Proton-coupled amino acid transporter 1 (Slc36a1) in Mus musculus [Q8K4D3]

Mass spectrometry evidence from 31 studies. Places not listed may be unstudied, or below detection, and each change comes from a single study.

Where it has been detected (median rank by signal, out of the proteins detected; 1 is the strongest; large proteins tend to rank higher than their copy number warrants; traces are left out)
* dorsal root ganglion  rank 2700 of 8800 (2 studies, 2300 to 3100)
* pancreatic islets  rank 3200 of 7200 (2 studies, 2800 to 3600)
* mast cells  rank 3200 of 6600 (1 study)
* alveolar macrophages  rank 2500 of 4000 (1 study)
* cultured microglia  rank 3300 of 7000 (1 study)
* glomerulus  rank 3900 of 7400 (2 studies, 3800 to 4100)
* Neuro-2a cells  rank 4000 of 7200 (2 studies, 3400 to 4600)
* spinal cord macrophages  rank 4600 of 8400 (1 study)
* embryonic fibroblasts  rank 4800 of 8800 (1 study)
* primary neurons  rank 5200 of 9200 (1 study)
* intestine  rank 4900 of 8000 (1 study)
* microglia  rank 4700 of 7200 (2 studies, 4400 to 5000)
* liver  rank 5300 of 8600 (3 studies, 4600 to 6000)
* thymus  rank 5100 of 7900 (2 studies, 4800 to 5400)
* BV-2 cells  rank 5300 of 8100 (1 study)
* gonadal white adipocytes  rank 5300 of 7600 (1 study)
* pancreas  rank 5500 of 7900 (1 study)
* MIN6 cells  rank 5700 of 8300 (1 study)

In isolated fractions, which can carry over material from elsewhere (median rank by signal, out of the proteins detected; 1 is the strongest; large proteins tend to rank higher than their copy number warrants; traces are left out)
* bone marrow, membranes  rank 2300 of 8500 (1 study)

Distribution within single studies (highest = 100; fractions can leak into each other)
* cultured microglia 100, microglia 50, BV-2 cells 23
* dorsal root ganglion 100, paw skin 34, dorsal spinal cord 14

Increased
* IgE and IL-4 vs untreated, in cultured primary mouse mast cells: 2.5× (n=4)
* Cln3Δex7/8 homozygous vs control, at 3 months of age, in acutely isolated (CD11b MACS) microglia from mice: 2.4× (n=5)
* Cln3Δex7/8 homozygous vs control, at 12 months of age, in acutely isolated (CD11b MACS) microglia from mice: 2.7× (n=4)
* dietary restriction vs ad libitum feeding, in small intestinal crypts of young mice: 2× (n=4)

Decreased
* high-fat diet vs normal chow diet, in liver of mice: 1.8× (n=8)
* cold (5 °C) vs thermoneutral (30 °C), 3 weeks, in subcutaneous white adipose tissue of male C57BL/6J mice: 1.5× (n=5)

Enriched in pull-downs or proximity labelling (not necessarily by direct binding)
* LysoTag lysosome IP vs mock IP, wild-type VPS35, in anti-HA pull-downs from immortalized mouse embryonic fibroblasts: quantified only in WT lysosome IP (n=6)
* LysoTag lysosome IP vs mock IP, VPS35 D620N, in anti-HA pull-downs from immortalized mouse embryonic fibroblasts: quantified only in D620N lysosome IP (n=6)
* LysoTag lysosome IP vs mock IP, in anti-HA pull-downs from homozygous VPS35 D620N knock-in mouse embryonic fibroblasts: 18× (n=6)
* PSD95 intrabody-TurboID vs control TurboID, wild-type mice, 6 months, in biotinylated proteins captured from hippocampal CA1 pyramidal neurons of mice: quantified only in WT 6m PSD95 (n=4)
* LysoTag (L+) lysosome IP vs control (L-) IP, in lysosome immunoprecipitates from liver of adult mice: 70× (n=3)
* TMEM192-3xHA anti-HA LysoIP vs untagged background, cells without human APOE, in anti-HA lysosome immunoprecipitates from mouse Neuro-2a neuroblastoma cells: 340× (n=3)
* TMEM192-3xHA anti-HA LysoIP vs untagged background, cells expressing human APOE3, in anti-HA lysosome immunoprecipitates from mouse Neuro-2a neuroblastoma cells: 280× (n=3)
* TMEM192-3xHA anti-HA LysoIP vs untagged background, cells expressing human APOE4, in anti-HA lysosome immunoprecipitates from mouse Neuro-2a neuroblastoma cells: 9500× (n=3)

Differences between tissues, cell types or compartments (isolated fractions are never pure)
* MoVes vs small EVs, in extracellular vesicles from mouse 4T1 breast cancer cells: 3.6× higher (n=3)
* MoVes vs large EVs, in extracellular vesicles from mouse 4T1 breast cancer cells: 3.6× higher (n=3)
* dorsal spinal cord vs dorsal root ganglia, in Mus musculus: 7.2× lower (n=6)